Title: Sphingomyelin changes in human MCF-7 breast cancer cells after 2 days of giredestrant

Human MCF-7 breast cancer cells were given 0.6 nM giredestrant, a selective estrogen receptor degrader, or DMSO vehicle for 2 days. Twelve sphingomyelin species, differing in their N-acyl chain, were then quantified by targeted direct-infusion mass spectrometry.

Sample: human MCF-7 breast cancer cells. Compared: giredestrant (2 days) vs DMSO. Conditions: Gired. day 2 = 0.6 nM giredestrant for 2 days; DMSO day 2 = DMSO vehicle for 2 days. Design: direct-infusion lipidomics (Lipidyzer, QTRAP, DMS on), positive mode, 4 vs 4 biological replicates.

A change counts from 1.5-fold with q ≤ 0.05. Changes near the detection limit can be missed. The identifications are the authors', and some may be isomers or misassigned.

Of 12 compounds tested, 1 was higher and none lower in “Gired. day 2” than in “DMSO day 2”.

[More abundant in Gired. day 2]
* SM 18:1;O2/26:0	1.5×, q=0.0007

At this early time SM 26:0, which carries a saturated 26-carbon acyl chain, is higher in treated cells.